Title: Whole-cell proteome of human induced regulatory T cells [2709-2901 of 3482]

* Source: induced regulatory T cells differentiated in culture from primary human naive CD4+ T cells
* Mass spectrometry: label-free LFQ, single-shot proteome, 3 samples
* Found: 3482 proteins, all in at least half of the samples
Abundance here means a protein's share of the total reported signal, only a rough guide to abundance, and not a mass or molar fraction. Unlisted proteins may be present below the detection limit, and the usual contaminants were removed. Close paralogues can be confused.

gene_name	accession	name	abundance (ppm)	seen_in
CHCHD5	Q9BSY4	Coiled-coil-helix-coiled-coil-helix domain-containing protein 5	15	3/3
FKBP15	Q5T1M5	FK506-binding protein 15	15	3/3
PIK3R4	Q99570	Phosphoinositide 3-kinase regulatory subunit 4	15	3/3
ELP1	O95163	Elongator complex protein 1	15	3/3
PRIM2	P49643	DNA primase large subunit	15	3/3
AATF	Q9NY61	Protein AATF	15	3/3
YTHDF3	Q7Z739	YTH domain-containing family protein 3	15	3/3
FYN/YES1	P06241	Tyrosine-protein kinase Fyn	15	2/3
KIFC1	Q9BW19	Kinesin-like protein KIFC1	15	3/3
DBT	P11182	Lipoamide acyltransferase component of branched-chain alpha-keto acid dehydrogenase complex, mitochondrial	15	3/3
ALKBH5	Q6P6C2	RNA demethylase ALKBH5	15	3/3
SETD3	Q86TU7	Actin-histidine N-methyltransferase	15	3/3
RHEB	Q15382	GTP-binding protein Rheb	15	3/3
NIP7	Q9Y221	60S ribosome subunit biogenesis protein NIP7 homolog	15	3/3
RRAS2	P62070	Ras-related protein R-Ras2	15	3/3
XPC	Q01831	DNA repair protein complementing XP-C cells	15	3/3
PIH1D1	Q9NWS0	PIH1 domain-containing protein 1	15	3/3
CEP135	Q66GS9	Centrosomal protein of 135 kDa	15	2/3
COPG2	Q9UBF2	Coatomer subunit gamma-2	15	3/3
H6PD	O95479	GDH/6PGL endoplasmic bifunctional protein	15	3/3
TXNDC9	O14530	Thioredoxin domain-containing protein 9	15	3/3
RRP7A	Q9Y3A4	Ribosomal RNA-processing protein 7 homolog A	15	3/3
TACO1	Q9BSH4	Translational activator of cytochrome c oxidase 1	15	2/3
SGSH	P51688	N-sulphoglucosamine sulphohydrolase	15	3/3
EXOSC7	Q15024	Exosome complex component RRP42	15	3/3
ATRX	P46100	Transcriptional regulator ATRX	15	3/3
ERMP1	Q7Z2K6	Endoplasmic reticulum metallopeptidase 1	15	3/3
COQ5	Q5HYK3	2-methoxy-6-polyprenyl-1,4-benzoquinol methylase, mitochondrial	14	3/3
MIA3	Q5JRA6	Transport and Golgi organization protein 1 homolog	14	3/3
NOP9	Q86U38	Nucleolar protein 9	14	3/3
POU2F3/POU2F1/POU2F2	Q9UKI9	POU domain, class 2, transcription factor 3	14	3/3
POP1	Q99575	Ribonucleases P/MRP protein subunit POP1	14	3/3
TRAPPC6B	Q86SZ2	Trafficking protein particle complex subunit 6B	14	3/3
UBE2S	Q16763	Ubiquitin-conjugating enzyme E2 S	14	3/3
ABR	Q12979	Active breakpoint cluster region-related protein	14	3/3
KIAA1143	Q96AT1	Uncharacterized protein KIAA1143	14	3/3
RBBP5	Q15291	Retinoblastoma-binding protein 5	14	3/3
SULT1B1	O43704	Sulfotransferase 1B1	14	3/3
SELENOF	O60613	Selenoprotein F	14	3/3
PPP4R1	Q8TF05	Serine/threonine-protein phosphatase 4 regulatory subunit 1	14	3/3
TRABD	Q9H4I3	TraB domain-containing protein	14	3/3
APOL3	O95236	Apolipoprotein L3	14	3/3
ISY1	Q9ULR0	Pre-mRNA-splicing factor ISY1 homolog	14	2/3
PGM2L1	Q6PCE3	Glucose 1,6-bisphosphate synthase	14	3/3
POLA1	P09884	DNA polymerase alpha catalytic subunit	14	3/3
METTL3	Q86U44	N(6)-adenosine-methyltransferase catalytic subunit METTL3	14	3/3
PTPN23	Q9H3S7	Tyrosine-protein phosphatase non-receptor type 23	14	3/3
NSA2	O95478	Ribosome biogenesis protein NSA2 homolog	14	3/3
GSKIP	Q9P0R6	GSK3B-interacting protein	14	3/3
TPRKB	Q9Y3C4	EKC/KEOPS complex subunit TPRKB	14	3/3
BORCS6	Q96GS4	BLOC-1-related complex subunit 6	14	3/3
RBPJ	Q06330	Recombining binding protein suppressor of hairless	14	2/3
UBE2O	Q9C0C9	(E3-independent) E2 ubiquitin-conjugating enzyme	14	3/3
TARS2	Q9BW92	Threonine--tRNA ligase, mitochondrial	14	3/3
C11orf68	Q9H3H3	UPF0696 protein C11orf68	14	3/3
CHD2	O14647	Chromodomain-helicase-DNA-binding protein 2	14	3/3
MPHOSPH6	Q99547	M-phase phosphoprotein 6	14	3/3
LACTB2	Q53H82	Endoribonuclease LACTB2	14	3/3
FXR2	P51116	RNA-binding protein FXR2	14	3/3
FRY	Q5TBA9	Protein furry homolog	14	3/3
FAM98A	Q8NCA5	Protein FAM98A	14	3/3
MYD88	Q99836	Myeloid differentiation primary response protein MyD88	14	2/3
MRPS18A	Q9NVS2	Large ribosomal subunit protein mL66	14	3/3
DENND4C	Q5VZ89	DENN domain-containing protein 4C	14	3/3
SRP19	P09132	Signal recognition particle 19 kDa protein	14	3/3
ACSL3	O95573	Fatty acid CoA ligase Acsl3	14	3/3
TBL2	Q9Y4P3	Transducin beta-like protein 2	14	3/3
DTNBP1	Q96EV8	Dysbindin	14	3/3
KPNA1	P52294	Importin subunit alpha-5	14	3/3
LRWD1	Q9UFC0	Leucine-rich repeat and WD repeat-containing protein 1	14	3/3
SLC1A4	P43007	Neutral amino acid transporter A	14	3/3
OTUD6B	Q8N6M0	Deubiquitinase OTUD6B	14	2/3
POFUT1	Q9H488	GDP-fucose protein O-fucosyltransferase 1	14	3/3
C2CD5	Q86YS7	C2 domain-containing protein 5	14	3/3
NUDT16L1	Q9BRJ7	Tudor-interacting repair regulator protein	14	3/3
AP2S1	P53680	AP-2 complex subunit sigma	14	3/3
AKAP8	O43823	A-kinase anchor protein 8	14	3/3
ZNF598	Q86UK7	E3 ubiquitin-protein ligase ZNF598	14	3/3
MIA2	Q96PC5	Melanoma inhibitory activity protein 2	14	3/3
RASA2	Q15283	Ras GTPase-activating protein 2	14	3/3
TRIM56	Q9BRZ2	E3 ubiquitin-protein ligase TRIM56	14	3/3
HTRA2	O43464	Serine protease HTRA2, mitochondrial	14	3/3
EDC3	Q96F86	Enhancer of mRNA-decapping protein 3	14	3/3
GPALPP1	Q8IXQ4	GPALPP motifs-containing protein 1	14	3/3
CHD1L	Q86WJ1	Chromodomain-helicase-DNA-binding protein 1-like	14	3/3
ALDH3A2	P51648	Aldehyde dehydrogenase family 3 member A2	14	3/3
ARL1	P40616	ADP-ribosylation factor-like protein 1	14	3/3
RWDD1	Q9H446	RWD domain-containing protein 1	14	3/3
CRYBG1	Q9Y4K1	Beta/gamma crystallin domain-containing protein 1	14	3/3
MRPL13	Q9BYD1	Large ribosomal subunit protein uL13m	14	3/3
MCCC1	Q96RQ3	Methylcrotonoyl-CoA carboxylase subunit alpha, mitochondrial	14	3/3
TRMT61A	Q96FX7	tRNA (adenine(58)-N(1))-methyltransferase catalytic subunit TRMT61A	14	3/3
PLS1	Q14651	Plastin-1	14	3/3
TRIM26	Q12899	Tripartite motif-containing protein 26	13	3/3
SKIC2	Q15477	Superkiller complex protein 2	13	3/3
AGAP2	Q99490	Arf-GAP with GTPase, ANK repeat and PH domain-containing protein 2	13	3/3
PARP12	Q9H0J9	Protein mono-ADP-ribosyltransferase PARP12	13	3/3
NRM	Q8IXM6	Nurim	13	3/3
LIMD1	Q9UGP4	LIM domain-containing protein 1	13	3/3
GLTP	Q9NZD2	Glycolipid transfer protein	13	3/3
COPS7A	Q9UBW8	COP9 signalosome complex subunit 7a	13	3/3
BRD3	Q15059	Bromodomain-containing protein 3	13	3/3
HIRIP3	Q9BW71	HIRA-interacting protein 3	13	3/3
HTATIP2	Q9BUP3	Protein HTATIP2	13	3/3
SEC24B	O95487	Protein transport protein Sec24B	13	3/3
PLCL2	Q9UPR0	Inactive phospholipase C-like protein 2	13	2/3
SDHC	Q99643	Succinate dehydrogenase cytochrome b560 subunit, mitochondrial	13	3/3
TIMM8B	Q9Y5J9	Mitochondrial import inner membrane translocase subunit Tim8 B	13	3/3
CYTIP	O60759	Cytohesin-interacting protein	13	3/3
OAT	P04181	Ornithine aminotransferase, mitochondrial	13	3/3
ELMO2	Q96JJ3	Engulfment and cell motility protein 2	13	3/3
EBP	Q15125	3-beta-hydroxysteroid-Delta(8),Delta(7)-isomerase	13	3/3
NENF	Q9UMX5	Neudesin	13	3/3
HPR	P00739	Haptoglobin-related protein	13	3/3
C1orf174	Q8IYL3	UPF0688 protein C1orf174	13	3/3
GOLGA2	Q08379	Golgin subfamily A member 2	13	3/3
ZFPL1	O95159	Zinc finger protein-like 1	13	3/3
RNF114	Q9Y508	E3 ubiquitin-protein ligase RNF114	13	2/3
GEMIN5	Q8TEQ6	Gem-associated protein 5	13	3/3
FAM136A	Q96C01	Protein FAM136A	13	3/3
RRP8	O43159	Ribosomal RNA-processing protein 8	13	3/3
ACSL1	P33121	Long-chain-fatty-acid--CoA ligase 1	13	3/3
NDUFB5	O43674	NADH dehydrogenase [ubiquinone] 1 beta subcomplex subunit 5, mitochondrial	13	3/3
LUC7L	Q9NQ29	Putative RNA-binding protein Luc7-like 1	13	3/3
RFX5	P48382	DNA-binding protein RFX5	13	3/3
RNF126	Q9BV68	E3 ubiquitin-protein ligase RNF126	13	3/3
COMMD5	Q9GZQ3	COMM domain-containing protein 5	13	3/3
MMAB	Q96EY8	Corrinoid adenosyltransferase MMAB	13	3/3
NMRAL1	Q9HBL8	NmrA-like family domain-containing protein 1	13	3/3
DCTN6	O00399	Dynactin subunit 6	13	3/3
CCDC25	Q86WR0	Coiled-coil domain-containing protein 25	13	3/3
MALT1	Q9UDY8	Mucosa-associated lymphoid tissue lymphoma translocation protein 1	13	3/3
DNAJB6	O75190	DnaJ homolog subfamily B member 6	13	3/3
WDHD1	O75717	WD repeat and HMG-box DNA-binding protein 1	13	3/3
SEC11C	Q9BY50	Signal peptidase complex catalytic subunit SEC11C	13	2/3
ATP5IF1	Q9UII2	ATPase inhibitor, mitochondrial	13	3/3
PRRC2A	P48634	Protein PRRC2A	13	3/3
CD82	P27701	CD82 antigen	13	2/3
DNAJC17	Q9NVM6	DnaJ homolog subfamily C member 17	13	3/3
HSPA2	P54652	Heat shock-related 70 kDa protein 2	13	2/3
ERI1	Q8IV48	3'-5' exoribonuclease 1	13	3/3
BRD2	P25440	Bromodomain-containing protein 2	13	3/3
EIF1AD	Q8N9N8	Probable RNA-binding protein EIF1AD	13	3/3
SARS2	Q9NP81	Serine--tRNA ligase, mitochondrial	13	3/3
RHOT1	Q8IXI2	Mitochondrial Rho GTPase 1	13	3/3
NSDHL	Q15738	Sterol-4-alpha-carboxylate 3-dehydrogenase, decarboxylating	13	3/3
GSTM1	P09488	Glutathione S-transferase Mu 1	13	3/3
ATP1B1	P05026	Sodium/potassium-transporting ATPase subunit beta-1	13	3/3
CTSH	P09668	Pro-cathepsin H	13	2/3
AP3S1	Q92572	AP-3 complex subunit sigma-1	12	3/3
MPDU1	O75352	Mannose-P-dolichol utilization defect 1 protein	12	3/3
SEC24A	O95486	Protein transport protein Sec24A	12	3/3
POLD2	P49005	DNA polymerase delta subunit 2	12	2/3
TBC1D10B	Q4KMP7	TBC1 domain family member 10B	12	3/3
RAB18	Q9NP72	Ras-related protein Rab-18	12	3/3
KIF4A	O95239	Chromosome-associated kinesin KIF4A	12	2/3
CMSS1	Q9BQ75	Protein CMSS1	12	3/3
ZNRD2	O60232	Protein ZNRD2	12	3/3
SYNGR2	O43760	Synaptogyrin-2	12	3/3
ZC3H12D	A2A288	Probable ribonuclease ZC3H12D	12	3/3
SCRIB	Q14160	Protein scribble homolog	12	3/3
MAP2K3	P46734	Dual specificity mitogen-activated protein kinase kinase 3	12	3/3
INTS1	Q8N201	Integrator complex subunit 1	12	3/3
PRNP	P04156	Major prion protein	12	3/3
RAB4B	P61018	Ras-related protein Rab-4B	12	3/3
MAFG/MAFK	O15525	Transcription factor MafG	12	3/3
TBCE	Q15813	Tubulin-specific chaperone E	12	3/3
CIP2A	Q8TCG1	Protein CIP2A	12	3/3
VPS18	Q9P253	Vacuolar protein sorting-associated protein 18 homolog	12	3/3
TAB2	Q9NYJ8	TGF-beta-activated kinase 1 and MAP3K7-binding protein 2	12	3/3
TRPV2	Q9Y5S1	Transient receptor potential cation channel subfamily V member 2	12	3/3
GUSB	P08236	Beta-glucuronidase	12	2/3
CASP7	P55210	Caspase-7	12	3/3
RENBP	P51606	N-acylglucosamine 2-epimerase	12	3/3
CHP1	Q99653	Calcineurin B homologous protein 1	12	3/3
ZNF622	Q969S3	Cytoplasmic 60S subunit biogenesis factor ZNF622	12	3/3
TBL3	Q12788	Transducin beta-like protein 3	12	3/3
CASP10	Q92851	Caspase-10	12	3/3
COMMD6	Q7Z4G1	COMM domain-containing protein 6	12	3/3
IRAK4	Q9NWZ3	Interleukin-1 receptor-associated kinase 4	12	3/3
HEATR5B	Q9P2D3	HEAT repeat-containing protein 5B	12	3/3
TNFRSF4	P43489	Tumor necrosis factor receptor superfamily member 4	12	3/3
PEX19	P40855	Peroxisomal biogenesis factor 19	12	3/3
PLEKHF1	Q96S99	Pleckstrin homology domain-containing family F member 1	12	3/3
RAB43	Q86YS6	Ras-related protein Rab-43	12	2/3
TP53BP1	Q12888	TP53-binding protein 1	12	3/3
USP4	Q13107	Ubiquitin carboxyl-terminal hydrolase 4	12	3/3
SMARCD1	Q96GM5	SWI/SNF-related matrix-associated actin-dependent regulator of chromatin subfamily D member 1	12	3/3
MRPS18B	Q9Y676	Small ribosomal subunit protein mS40	12	2/3
PINX1/SOX7	Q96BK5	PIN2/TERF1-interacting telomerase inhibitor 1	12	3/3
PCLAF	Q15004	PCNA-associated factor	12	3/3
NOMO1/NOMO2/NOMO3	Q15155	BOS complex subunit NOMO1	12	3/3
FYCO1	Q9BQS8	FYVE and coiled-coil domain-containing protein 1	12	2/3